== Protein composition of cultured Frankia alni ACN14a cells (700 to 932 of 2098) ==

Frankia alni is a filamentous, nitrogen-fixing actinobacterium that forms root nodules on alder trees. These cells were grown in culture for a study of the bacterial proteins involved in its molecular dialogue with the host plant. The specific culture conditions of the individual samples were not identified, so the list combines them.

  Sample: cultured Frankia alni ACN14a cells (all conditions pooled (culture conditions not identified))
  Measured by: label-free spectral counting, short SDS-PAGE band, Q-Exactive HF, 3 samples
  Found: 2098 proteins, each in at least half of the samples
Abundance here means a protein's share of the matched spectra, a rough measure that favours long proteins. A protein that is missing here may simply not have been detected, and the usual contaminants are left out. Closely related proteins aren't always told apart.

{"Rank": 700, "Gene": "tyrS", "Protein": "Tyrosine--tRNA ligase", "Share (ppm)": 400}
{"Rank": 701, "Gene": "FRAAL0400", "Protein": "NIPSNAP domain-containing protein", "Share (ppm)": 400}
{"Rank": 702, "Gene": "cysM", "Protein": "Cystathionine beta-synthase", "Share (ppm)": 380}
{"Rank": 703, "Gene": "FRAAL5159", "Protein": "Integral membrane protein", "Share (ppm)": 380}
{"Rank": 704, "Gene": "FRAAL2152", "Protein": "Peptidyl-prolyl cis-trans isomerase B (PPIase B) (Rotamase B)", "Share (ppm)": 380}
{"Rank": 705, "Gene": "argC", "Protein": "N-acetyl-gamma-glutamyl-phosphate reductase", "Share (ppm)": 380}
{"Rank": 706, "Gene": "FRAAL5546", "Protein": "Methyltransferase type 11 domain-containing protein", "Share (ppm)": 380}
{"Rank": 707, "Gene": "FRAAL4357", "Protein": "Uncharacterized protein", "Share (ppm)": 380}
{"Rank": 708, "Gene": "FRAAL4655", "Protein": "ATP-grasp domain-containing protein", "Share (ppm)": 380}
{"Rank": 709, "Gene": "FRAAL2800", "Protein": "Luciferase-like domain-containing protein", "Share (ppm)": 380}
{"Rank": 710, "Gene": "cysD", "Protein": "Sulfate adenylyltransferase subunit 2", "Share (ppm)": 380}
{"Rank": 711, "Gene": "lexA", "Protein": "LexA repressor", "Share (ppm)": 380}
{"Rank": 712, "Gene": "FRAAL3240", "Protein": "Cytosolic nonspecific dipeptidase (Glutamate carboxypeptidase-like protein 1)", "Share (ppm)": 380}
{"Rank": 713, "Gene": "glnA1", "Protein": "Glutamine synthetase 2 (Glutamate--ammonia ligase 2)", "Share (ppm)": 380}
{"Rank": 714, "Gene": "hemB", "Protein": "Delta-aminolevulinic acid dehydratase", "Share (ppm)": 380}
{"Rank": 715, "Gene": "prpD", "Protein": "2-methylcitrate dehydratase 2", "Share (ppm)": 380}
{"Rank": 716, "Gene": "FRAAL0531", "Protein": "Tyrosinase (Monophenol monooxygenase)", "Share (ppm)": 380}
{"Rank": 717, "Gene": "FRAAL0720", "Protein": "Asparaginase", "Share (ppm)": 380}
{"Rank": 718, "Gene": "rpe", "Protein": "Ribulose-phosphate 3-epimerase", "Share (ppm)": 380}
{"Rank": 719, "Gene": "FRAAL3801", "Protein": "Uncharacterized protein", "Share (ppm)": 380}
{"Rank": 720, "Gene": "FRAAL0482", "Protein": "AB hydrolase-1 domain-containing protein", "Share (ppm)": 380}
{"Rank": 721, "Gene": "FRAAL4219", "Protein": "DUF2510 domain-containing protein", "Share (ppm)": 380}
{"Rank": 722, "Gene": "FRAAL1119", "Protein": "PadR-like family Transcriptional regulator", "Share (ppm)": 380}
{"Rank": 723, "Gene": "FRAAL2957", "Protein": "Methyltransferase", "Share (ppm)": 380}
{"Rank": 724, "Gene": "FRAAL6286", "Protein": "Uncharacterized protein", "Share (ppm)": 380}
{"Rank": 725, "Gene": "FRAAL0890", "Protein": "Uncharacterized protein", "Share (ppm)": 380}
{"Rank": 726, "Gene": "FRAAL3416", "Protein": "Acyl-CoA dehydrogenase", "Share (ppm)": 380}
{"Rank": 727, "Gene": "FRAAL3783", "Protein": "Two-component system response regulator", "Share (ppm)": 380}
{"Rank": 728, "Gene": "FRAAL0653", "Protein": "Transcriptional regulatory protein", "Share (ppm)": 370}
{"Rank": 729, "Gene": "strE", "Protein": "dTDP-glucose 4,6-dehydratase", "Share (ppm)": 370}
{"Rank": 730, "Gene": "prpE", "Protein": "Acetyl-CoA synthetase of the propionate catabolism operon with firefly luciferase-like ATPase domain", "Share (ppm)": 370}
{"Rank": 731, "Gene": "FRAAL3559", "Protein": "Phosphotransferase", "Share (ppm)": 370}
{"Rank": 732, "Gene": "FRAAL5078", "Protein": "Oxidoreductase", "Share (ppm)": 370}
{"Rank": 733, "Gene": "FRAAL4885", "Protein": "FMNH2-utilizing oxygenase", "Share (ppm)": 370}
{"Rank": 734, "Gene": "fab", "Protein": "Beta-ketoacyl-ACP synthase II", "Share (ppm)": 370}
{"Rank": 735, "Gene": "FRAAL1027", "Protein": "Adenosine deaminase", "Share (ppm)": 370}
{"Rank": 736, "Gene": "FRAAL3972", "Protein": "Aldo/keto oxidoreductase, NAD(P)-dependent, related to aryl-alcohol dehydrogenases", "Share (ppm)": 370}
{"Rank": 737, "Gene": "phoB", "Protein": "Sensory transduction protein RegX3", "Share (ppm)": 370}
{"Rank": 738, "Gene": "FRAAL2271", "Protein": "FHA domain-containing protein", "Share (ppm)": 370}
{"Rank": 739, "Gene": "leuC", "Protein": "3-isopropylmalate dehydratase large subunit", "Share (ppm)": 370}
{"Rank": 740, "Gene": "FRAAL3995", "Protein": "Hydrolase", "Share (ppm)": 370}
{"Rank": 741, "Gene": "FRAAL4266", "Protein": "Luciferase-family oxidoreductase", "Share (ppm)": 370}
{"Rank": 742, "Gene": "dapB", "Protein": "4-hydroxy-tetrahydrodipicolinate reductase", "Share (ppm)": 370}
{"Rank": 743, "Gene": "pyrE", "Protein": "Orotate phosphoribosyltransferase", "Share (ppm)": 370}
{"Rank": 744, "Gene": "cysN", "Protein": "sulfate adenylyltransferase", "Share (ppm)": 370}
{"Rank": 745, "Gene": "FRAAL5547", "Protein": "Short chain 3-hydroxyacyl-CoA dehydrogenase / enoyl-CoA hydratase", "Share (ppm)": 370}
{"Rank": 746, "Gene": "FRAAL5601", "Protein": "Metalloprotease", "Share (ppm)": 370}
{"Rank": 747, "Gene": "FRAAL2905", "Protein": "Luciferase-like domain-containing protein", "Share (ppm)": 370}
{"Rank": 748, "Gene": "FRAAL4280", "Protein": "2-oxoisovalerate dehydrogenase subunit alpha", "Share (ppm)": 370}
{"Rank": 749, "Gene": "FRAAL6277", "Protein": "ABC transporter ATP-binding subunit", "Share (ppm)": 370}
{"Rank": 750, "Gene": "rplL", "Protein": "Large ribosomal subunit protein bL12", "Share (ppm)": 370}
{"Rank": 751, "Gene": "FRAAL5133", "Protein": "Deazaflavin-dependent nitroreductase", "Share (ppm)": 370}
{"Rank": 752, "Gene": "serB", "Protein": "Phosphoserine phosphatase", "Share (ppm)": 370}
{"Rank": 753, "Gene": "FRAAL0398", "Protein": "NAD(+) diphosphatase", "Share (ppm)": 360}
{"Rank": 754, "Gene": "FRAAL1585", "Protein": "Acyl-CoA dehydrogenase", "Share (ppm)": 360}
{"Rank": 755, "Gene": "FRAAL5732", "Protein": "CinA-like protein", "Share (ppm)": 360}
{"Rank": 756, "Gene": "FRAAL2854", "Protein": "Phosphatase", "Share (ppm)": 360}
{"Rank": 757, "Gene": "FRAAL3551", "Protein": "Short chain dehydrogenase", "Share (ppm)": 360}
{"Rank": 758, "Gene": "FRAAL6202", "Protein": "Phosphate starvation-induced protein PhoH", "Share (ppm)": 360}
{"Rank": 759, "Gene": "FRAAL3971", "Protein": "Short-chain acyl dehydrogenase", "Share (ppm)": 360}
{"Rank": 760, "Gene": "FRAAL4687", "Protein": "ATP-grasp domain-containing protein", "Share (ppm)": 360}
{"Rank": 761, "Gene": "FRAAL2073", "Protein": "Lyase", "Share (ppm)": 360}
{"Rank": 762, "Gene": "FRAAL1861", "Protein": "DSBA-like thioredoxin domain-containing protein", "Share (ppm)": 360}
{"Rank": 763, "Gene": "FRAAL0409", "Protein": "Lipid transfer protein", "Share (ppm)": 360}
{"Rank": 764, "Gene": "FRAAL1902", "Protein": "Dihydroorotate dehydrogenase A (Dihydroorotate oxidase A) (DHOdehase A) (DHODase A) (DHOD A)", "Share (ppm)": 360}
{"Rank": 765, "Gene": "cysS1", "Protein": "Cysteine--tRNA ligase", "Share (ppm)": 360}
{"Rank": 766, "Gene": "FRAAL3171", "Protein": "Ferredoxin reductase", "Share (ppm)": 360}
{"Rank": 767, "Gene": "FRAAL5502", "Protein": "DNA-binding protein", "Share (ppm)": 360}
{"Rank": 768, "Gene": "FRAAL5254", "Protein": "Hypothetical secreted protein", "Share (ppm)": 360}
{"Rank": 769, "Gene": "gltD", "Protein": "Glutamate synthase, small subunit, nucleotide-binding, 4Fe-4S protein", "Share (ppm)": 360}
{"Rank": 770, "Gene": "clpX", "Protein": "ATP-dependent Clp protease ATP-binding subunit ClpX", "Share (ppm)": 360}
{"Rank": 771, "Gene": "metF", "Protein": "Methylenetetrahydrofolate reductase", "Share (ppm)": 360}
{"Rank": 772, "Gene": "FRAAL0371", "Protein": "Uncharacterized protein", "Share (ppm)": 350}
{"Rank": 773, "Gene": "trpS", "Protein": "Tryptophan--tRNA ligase", "Share (ppm)": 350}
{"Rank": 774, "Gene": "FRAAL4852", "Protein": "Transcriptional regulator (GntR-family)", "Share (ppm)": 350}
{"Rank": 775, "Gene": "FRAAL1273", "Protein": "SIS domain-containing protein", "Share (ppm)": 350}
{"Rank": 776, "Gene": "FRAAL5275", "Protein": "Cytochrome P450", "Share (ppm)": 350}
{"Rank": 777, "Gene": "FRAAL2441", "Protein": "Pyridoxamine 5'-phosphate oxidase N-terminal domain-containing protein", "Share (ppm)": 350}
{"Rank": 778, "Gene": "FRAAL3596", "Protein": "Formyl-CoA transferase", "Share (ppm)": 350}
{"Rank": 779, "Gene": "FRAAL1224", "Protein": "TIGR03089 family protein", "Share (ppm)": 350}
{"Rank": 780, "Gene": "idi", "Protein": "Isopentenyl-diphosphate Delta-isomerase", "Share (ppm)": 350}
{"Rank": 781, "Gene": "gdnA", "Protein": "3-amino-5-hydroxybenzoic acid synthase", "Share (ppm)": 350}
{"Rank": 782, "Gene": "rny", "Protein": "Ribonuclease Y", "Share (ppm)": 350}
{"Rank": 783, "Gene": "FRAAL0533", "Protein": "DUF427 domain-containing protein", "Share (ppm)": 350}
{"Rank": 784, "Gene": "FRAAL2476", "Protein": "Lsr2 protein", "Share (ppm)": 350}
{"Rank": 785, "Gene": "FRAAL5098", "Protein": "Acyl-CoA synthetase", "Share (ppm)": 350}
{"Rank": 786, "Gene": "FRAAL0057", "Protein": "Adenylate cyclase", "Share (ppm)": 350}
{"Rank": 787, "Gene": "FRAAL5356", "Protein": "Oxidoreductase", "Share (ppm)": 350}
{"Rank": 788, "Gene": "FRAAL2378", "Protein": "Uncharacterized protein", "Share (ppm)": 350}
{"Rank": 789, "Gene": "FRAAL2149", "Protein": "Divalent cation tolerance protein", "Share (ppm)": 350}
{"Rank": 790, "Gene": "FRAAL6244", "Protein": "Phytanoyl-CoA dioxygenase family protein", "Share (ppm)": 350}
{"Rank": 791, "Gene": "FRAAL4373", "Protein": "SnoaL-like domain-containing protein", "Share (ppm)": 350}
{"Rank": 792, "Gene": "FRAAL4592", "Protein": "Nucleotide-binding protein FRAAL4592", "Share (ppm)": 350}
{"Rank": 793, "Gene": "FRAAL1481", "Protein": "Uncharacterized protein", "Share (ppm)": 340}
{"Rank": 794, "Gene": "aceF", "Protein": "Dihydrolipoamide acetyltransferase component of pyruvate dehydrogenase complex", "Share (ppm)": 340}
{"Rank": 795, "Gene": "FRAAL1144", "Protein": "ABC transporter substrate-binding protein", "Share (ppm)": 340}
{"Rank": 796, "Gene": "FRAAL1498", "Protein": "MPN domain-containing protein", "Share (ppm)": 340}
{"Rank": 797, "Gene": "gluA", "Protein": "ABC-type polar-amino-acid transporter", "Share (ppm)": 340}
{"Rank": 798, "Gene": "carA", "Protein": "Carbamoyl phosphate synthase small chain", "Share (ppm)": 340}
{"Rank": 799, "Gene": "rhlE", "Protein": "RNA helicase", "Share (ppm)": 340}
{"Rank": 800, "Gene": "FRAAL3408", "Protein": "Hydrolase", "Share (ppm)": 340}
{"Rank": 801, "Gene": "FRAAL2312", "Protein": "Phosphopantetheinyl transferase PptA", "Share (ppm)": 340}
{"Rank": 802, "Gene": "FRAAL6029", "Protein": "endopeptidase La", "Share (ppm)": 340}
{"Rank": 803, "Gene": "FRAAL4768", "Protein": "Fatty acid-CoA racemase", "Share (ppm)": 340}
{"Rank": 804, "Gene": "FRAAL1206", "Protein": "NAD(P)H dehydrogenase (quinone)", "Share (ppm)": 340}
{"Rank": 805, "Gene": "FRAAL3160", "Protein": "Acyl-CoA dehydrogenase", "Share (ppm)": 340}
{"Rank": 806, "Gene": "FRAAL6649", "Protein": "Nucleotidyltransferase", "Share (ppm)": 340}
{"Rank": 807, "Gene": "FRAAL0944", "Protein": "DUF1416 domain-containing protein", "Share (ppm)": 340}
{"Rank": 808, "Gene": "FRAAL4507", "Protein": "Lipoprotein", "Share (ppm)": 340}
{"Rank": 809, "Gene": "FRAAL0078", "Protein": "alanine transaminase", "Share (ppm)": 340}
{"Rank": 810, "Gene": "FRAAL6791", "Protein": "Methyltransferase type 11 domain-containing protein", "Share (ppm)": 340}
{"Rank": 811, "Gene": "FRAAL0748", "Protein": "VWFA domain-containing protein", "Share (ppm)": 340}
{"Rank": 812, "Gene": "FRAAL4483", "Protein": "Sporulation-control gene (Spo0M)", "Share (ppm)": 340}
{"Rank": 813, "Gene": "FRAAL3835", "Protein": "Molybdate-binding protein", "Share (ppm)": 340}
{"Rank": 814, "Gene": "FRAAL4552", "Protein": "Glycosyl transferase", "Share (ppm)": 340}
{"Rank": 815, "Gene": "FRAAL6433", "Protein": "Methyltransferase FkbM domain-containing protein", "Share (ppm)": 340}
{"Rank": 816, "Gene": "FRAAL6265", "Protein": "Glycosyltransferase", "Share (ppm)": 340}
{"Rank": 817, "Gene": "csdB", "Protein": "Cysteine desulfurase", "Share (ppm)": 340}
{"Rank": 818, "Gene": "FRAAL0612", "Protein": "DNA-directed DNA polymerase", "Share (ppm)": 320}
{"Rank": 819, "Gene": "FRAAL5043", "Protein": "Methyltransferase (Partial match)", "Share (ppm)": 320}
{"Rank": 820, "Gene": "FRAAL6731", "Protein": "DUF3027 domain-containing protein", "Share (ppm)": 320}
{"Rank": 821, "Gene": "FRAAL3765", "Protein": "Sugar ABC transporter (Sugar-binding lipoprotein) (Maltodextrin-binding protein)", "Share (ppm)": 320}
{"Rank": 822, "Gene": "hom", "Protein": "Homoserine dehydrogenase", "Share (ppm)": 320}
{"Rank": 823, "Gene": "FRAAL3709", "Protein": "Luciferase-like domain-containing protein", "Share (ppm)": 320}
{"Rank": 824, "Gene": "FRAAL5340", "Protein": "Amidohydrolase-related domain-containing protein", "Share (ppm)": 320}
{"Rank": 825, "Gene": "FRAAL3969", "Protein": "Luciferase-like domain-containing protein", "Share (ppm)": 320}
{"Rank": 826, "Gene": "FRAAL6227", "Protein": "NADH dehydrogenase", "Share (ppm)": 320}
{"Rank": 827, "Gene": "dapC", "Protein": "Aminotransferase", "Share (ppm)": 320}
{"Rank": 828, "Gene": "FRAAL0118", "Protein": "Clp R domain-containing protein", "Share (ppm)": 320}
{"Rank": 829, "Gene": "FRAAL5443", "Protein": "HTH cro/C1-type domain-containing protein", "Share (ppm)": 320}
{"Rank": 830, "Gene": "nadE", "Protein": "Glutamine-dependent NAD(+) synthetase", "Share (ppm)": 320}
{"Rank": 831, "Gene": "FRAAL0788", "Protein": "ABC Phosphate-transporting ATPase", "Share (ppm)": 320}
{"Rank": 832, "Gene": "FRAAL5517", "Protein": "Flavoprotein domain-containing protein", "Share (ppm)": 320}
{"Rank": 833, "Gene": "bfrA", "Protein": "Bacterioferritin", "Share (ppm)": 320}
{"Rank": 834, "Gene": "FRAAL6619", "Protein": "ABC transporter ATP-binding subunit", "Share (ppm)": 320}
{"Rank": 835, "Gene": "FRAAL1712", "Protein": "ABM domain-containing protein", "Share (ppm)": 320}
{"Rank": 836, "Gene": "FRAAL6413", "Protein": "Two-component regulator", "Share (ppm)": 320}
{"Rank": 837, "Gene": "FRAAL1254", "Protein": "dTDP-Rha:a-D-GlcNAc-diphosphoryl polyprenol, a-3-L-rhamnosyl transferase", "Share (ppm)": 320}
{"Rank": 838, "Gene": "moaC", "Protein": "Cyclic pyranopterin monophosphate synthase", "Share (ppm)": 320}
{"Rank": 839, "Gene": "pccB", "Protein": "Propionyl-CoA carboxylase beta chain 6 (PCCase) (Propanoyl-CoA:carbon dioxide ligase)", "Share (ppm)": 320}
{"Rank": 840, "Gene": "FRAAL5525", "Protein": "Acyl-CoA ligase", "Share (ppm)": 310}
{"Rank": 841, "Gene": "FRAAL1046", "Protein": "Heptaprenyl diphosphate synthase component II (HEPPP synthase subunit 2)", "Share (ppm)": 310}
{"Rank": 842, "Gene": "FRAAL0502", "Protein": "Epoxide hydrolase", "Share (ppm)": 310}
{"Rank": 843, "Gene": "FRAAL2382", "Protein": "ABC transporter substrate-binding protein", "Share (ppm)": 310}
{"Rank": 844, "Gene": "sseA", "Protein": "3-mercaptopyruvate sulfurtransferase", "Share (ppm)": 310}
{"Rank": 845, "Gene": "FRAAL1933", "Protein": "VWA domain-containing protein", "Share (ppm)": 310}
{"Rank": 846, "Gene": "rplW", "Protein": "Large ribosomal subunit protein uL23", "Share (ppm)": 310}
{"Rank": 847, "Gene": "FRAAL0865", "Protein": "Methyltransferase type 11 domain-containing protein", "Share (ppm)": 310}
{"Rank": 848, "Gene": "secF", "Protein": "Protein-export membrane protein SecF", "Share (ppm)": 310}
{"Rank": 849, "Gene": "FRAAL3118", "Protein": "Predicted hydrolase or acyltransferase (Alpha/beta hydrolase superfamily)", "Share (ppm)": 310}
{"Rank": 850, "Gene": "FRAAL1583", "Protein": "Serine/threonine protein kinase", "Share (ppm)": 310}
{"Rank": 851, "Gene": "FRAAL5115", "Protein": "DUF3501 domain-containing protein", "Share (ppm)": 310}
{"Rank": 852, "Gene": "FRAAL4153", "Protein": "ABC transporter", "Share (ppm)": 310}
{"Rank": 853, "Gene": "FRAAL4464", "Protein": "SnoaL-like domain-containing protein", "Share (ppm)": 310}
{"Rank": 854, "Gene": "purE", "Protein": "N5-carboxyaminoimidazole ribonucleotide mutase", "Share (ppm)": 310}
{"Rank": 855, "Gene": "FRAAL1499", "Protein": "MoaD-like protein (Molybdopterin (MPT) synthase, small subunit chlorate resistance)", "Share (ppm)": 310}
{"Rank": 856, "Gene": "ribC", "Protein": "Riboflavin synthase", "Share (ppm)": 310}
{"Rank": 857, "Gene": "apt", "Protein": "Adenine phosphoribosyltransferase", "Share (ppm)": 310}
{"Rank": 858, "Gene": "nuoM", "Protein": "NADH-quinone oxidoreductase chain M (NADH dehydrogenase I, chain M) (NDH-1, chain M)", "Share (ppm)": 310}
{"Rank": 859, "Gene": "asd", "Protein": "Aspartate-semialdehyde dehydrogenase", "Share (ppm)": 310}
{"Rank": 860, "Gene": "FRAAL0949", "Protein": "YbjN domain-containing protein", "Share (ppm)": 300}
{"Rank": 861, "Gene": "FRAAL0051", "Protein": "non-specific serine/threonine protein kinase", "Share (ppm)": 300}
{"Rank": 862, "Gene": "psuG", "Protein": "Pseudouridine-5'-phosphate glycosidase", "Share (ppm)": 300}
{"Rank": 863, "Gene": "FRAAL5273", "Protein": "Aldehyde dehydrogenase", "Share (ppm)": 300}
{"Rank": 864, "Gene": "FRAAL2433", "Protein": "NADH dehydrogenase (H(2)O(2) forming NADH oxidase) (NADH:oxygen oxidoreductase)", "Share (ppm)": 300}
{"Rank": 865, "Gene": "FRAAL2568", "Protein": "AB hydrolase-1 domain-containing protein", "Share (ppm)": 300}
{"Rank": 866, "Gene": "FRAAL6035", "Protein": "Nucleotide pyrophosphatase", "Share (ppm)": 300}
{"Rank": 867, "Gene": "FRAAL0115", "Protein": "MarR-family transcriptional regulator", "Share (ppm)": 300}
{"Rank": 868, "Gene": "nagD", "Protein": "N-acetylglucosamine-6-phosphate deacetylase", "Share (ppm)": 300}
{"Rank": 869, "Gene": "FRAAL4802", "Protein": "Monooxygenase", "Share (ppm)": 300}
{"Rank": 870, "Gene": "FRAAL3656", "Protein": "Glucosidase", "Share (ppm)": 300}
{"Rank": 871, "Gene": "FRAAL3361", "Protein": "Short-chain-fatty-acid--CoA ligase (Acyl-CoA synthetase) (FadK-like)", "Share (ppm)": 300}
{"Rank": 872, "Gene": "FRAAL5306", "Protein": "3-oxoacyl-[acyl-carrier protein] reductase", "Share (ppm)": 300}
{"Rank": 873, "Gene": "FRAAL4747", "Protein": "Stress-inducible protein putative adenine nucleotide-binding domain", "Share (ppm)": 300}
{"Rank": 874, "Gene": "FRAAL5817", "Protein": "Transcription regulator AsnC/Lrp ligand binding domain-containing protein", "Share (ppm)": 300}
{"Rank": 875, "Gene": "FRAAL1524", "Protein": "Thioredoxin-like fold domain-containing protein", "Share (ppm)": 300}
{"Rank": 876, "Gene": "FRAAL3372", "Protein": "FAS1-like dehydratase domain-containing protein", "Share (ppm)": 300}
{"Rank": 877, "Gene": "FRAAL2468", "Protein": "Esterase", "Share (ppm)": 300}
{"Rank": 878, "Gene": "purQ", "Protein": "Phosphoribosylformylglycinamidine synthase subunit PurQ", "Share (ppm)": 300}
{"Rank": 879, "Gene": "sigH", "Protein": "SigH putative RNA polymerase sigma factor", "Share (ppm)": 300}
{"Rank": 880, "Gene": "FRAAL1504", "Protein": "Metallo-beta-lactamase domain-containing protein", "Share (ppm)": 300}
{"Rank": 881, "Gene": "FRAAL3757", "Protein": "LarA-like N-terminal domain-containing protein", "Share (ppm)": 300}
{"Rank": 882, "Gene": "FRAAL6021", "Protein": "Hydrolase", "Share (ppm)": 300}
{"Rank": 883, "Gene": "FRAAL4522", "Protein": "Enoyl-[acyl-carrier-protein] reductase", "Share (ppm)": 300}
{"Rank": 884, "Gene": "mqnB", "Protein": "Futalosine hydrolase", "Share (ppm)": 300}
{"Rank": 885, "Gene": "mshB2", "Protein": "1D-myo-inositol 2-acetamido-2-deoxy-alpha-D-glucopyranoside deacetylase 2", "Share (ppm)": 300}
{"Rank": 886, "Gene": "FRAAL5974", "Protein": "8-amino-7-oxononanoate synthase", "Share (ppm)": 300}
{"Rank": 887, "Gene": "FRAAL0472", "Protein": "ATP/GTP binding protein (Partial match)", "Share (ppm)": 300}
{"Rank": 888, "Gene": "FRAAL0036", "Protein": "Integral membrane protein", "Share (ppm)": 300}
{"Rank": 889, "Gene": "FRAAL1820", "Protein": "Serine-threonine protein kinase (AfsK-like)", "Share (ppm)": 290}
{"Rank": 890, "Gene": "FRAAL4883", "Protein": "Acyl-CoA dehydrogenase", "Share (ppm)": 290}
{"Rank": 891, "Gene": "FRAAL1293", "Protein": "Glyoxalase family protein", "Share (ppm)": 290}
{"Rank": 892, "Gene": "cysC", "Protein": "adenylyl-sulfate kinase", "Share (ppm)": 290}
{"Rank": 893, "Gene": "FRAAL4544", "Protein": "ABC transporter ATP-binding protein", "Share (ppm)": 290}
{"Rank": 894, "Gene": "FRAAL3662", "Protein": "Pyridoxamine 5'-phosphate oxidase N-terminal domain-containing protein", "Share (ppm)": 290}
{"Rank": 895, "Gene": "mtnC", "Protein": "Enolase-phosphatase E1", "Share (ppm)": 290}
{"Rank": 896, "Gene": "FRAAL5375", "Protein": "Putatine short chain dehydrogenase/reductase", "Share (ppm)": 290}
{"Rank": 897, "Gene": "FRAAL5491", "Protein": "Terpene synthesis protein", "Share (ppm)": 290}
{"Rank": 898, "Gene": "hemG", "Protein": "Coproporphyrinogen III oxidase", "Share (ppm)": 290}
{"Rank": 899, "Gene": "coaBC", "Protein": "Coenzyme A biosynthesis bifunctional protein CoaBC", "Share (ppm)": 290}
{"Rank": 900, "Gene": "FRAAL1649", "Protein": "Uncharacterized protein", "Share (ppm)": 290}
{"Rank": 901, "Gene": "FRAAL1792", "Protein": "GH26 domain-containing protein", "Share (ppm)": 290}
{"Rank": 902, "Gene": "FRAAL3759", "Protein": "Fatty acyl coA reductase", "Share (ppm)": 290}
{"Rank": 903, "Gene": "rfbB", "Protein": "dTDP-glucose 4-6-dehydratase", "Share (ppm)": 290}
{"Rank": 904, "Gene": "FRAAL1281", "Protein": "Penicillin-binding transpeptidase (Partial match)", "Share (ppm)": 290}
{"Rank": 905, "Gene": "FRAAL3794", "Protein": "Oxidoreductase", "Share (ppm)": 290}
{"Rank": 906, "Gene": "FRAAL1880", "Protein": "Mixed type I polyketide synthase-non ribosomal peptide synthetase", "Share (ppm)": 290}
{"Rank": 907, "Gene": "FRAAL0640", "Protein": "Peptidase", "Share (ppm)": 290}
{"Rank": 908, "Gene": "FRAAL0789", "Protein": "Fatty acid ABC transporter ATP-binding/permease protein", "Share (ppm)": 290}
{"Rank": 909, "Gene": "dxs", "Protein": "1-deoxy-D-xylulose-5-phosphate synthase", "Share (ppm)": 290}
{"Rank": 910, "Gene": "FRAAL0627", "Protein": "Penicillin-binding protein", "Share (ppm)": 280}
{"Rank": 911, "Gene": "menG", "Protein": "Demethylmenaquinone methyltransferase", "Share (ppm)": 280}
{"Rank": 912, "Gene": "FRAAL0556", "Protein": "Carboxylic ester hydrolase", "Share (ppm)": 280}
{"Rank": 913, "Gene": "FRAAL3529", "Protein": "ABC transporter ATP-binding protein", "Share (ppm)": 280}
{"Rank": 914, "Gene": "FRAAL3545", "Protein": "Uncharacterized protein", "Share (ppm)": 280}
{"Rank": 915, "Gene": "nadC", "Protein": "Nicotinate-nucleotide pyrophosphorylase [carboxylating]", "Share (ppm)": 280}
{"Rank": 916, "Gene": "ddlA", "Protein": "D-alanine--D-alanine ligase", "Share (ppm)": 280}
{"Rank": 917, "Gene": "FRAAL5494", "Protein": "Thioredoxin domain-containing protein", "Share (ppm)": 280}
{"Rank": 918, "Gene": "murF", "Protein": "UDP-N-acetylmuramoyl-tripeptide--D-alanyl-D-alanine ligase", "Share (ppm)": 280}
{"Rank": 919, "Gene": "FRAAL5180", "Protein": "Aldo/keto reductase", "Share (ppm)": 280}
{"Rank": 920, "Gene": "FRAAL2861", "Protein": "Hydrolase", "Share (ppm)": 280}
{"Rank": 921, "Gene": "FRAAL1031", "Protein": "Electron transfer oxidoreductase", "Share (ppm)": 280}
{"Rank": 922, "Gene": "mqnC", "Protein": "Cyclic dehypoxanthine futalosine synthase", "Share (ppm)": 280}
{"Rank": 923, "Gene": "FRAAL3616", "Protein": "S-adenosyl-L-methionine-dependent methyltransferase", "Share (ppm)": 280}
{"Rank": 924, "Gene": "FRAAL3237", "Protein": "Amidohydrolase-related domain-containing protein", "Share (ppm)": 280}
{"Rank": 925, "Gene": "rplR", "Protein": "Large ribosomal subunit protein uL18", "Share (ppm)": 280}
{"Rank": 926, "Gene": "FRAAL1029", "Protein": "Dienelactone hydrolase domain-containing protein", "Share (ppm)": 280}
{"Rank": 927, "Gene": "FRAAL2891", "Protein": "Aminoglycoside phosphotransferase domain-containing protein", "Share (ppm)": 280}
{"Rank": 928, "Gene": "FRAAL2081", "Protein": "DUF3710 domain-containing protein", "Share (ppm)": 280}
{"Rank": 929, "Gene": "FRAAL1291", "Protein": "ATP binding protein", "Share (ppm)": 280}
{"Rank": 930, "Gene": "trpE", "Protein": "Anthranilate synthase component 1", "Share (ppm)": 280}
{"Rank": 931, "Gene": "FRAAL3420", "Protein": "Thiolase", "Share (ppm)": 280}
{"Rank": 932, "Gene": "FRAAL4562", "Protein": "SUF system FeS cluster assembly SufBD core domain-containing protein", "Share (ppm)": 280}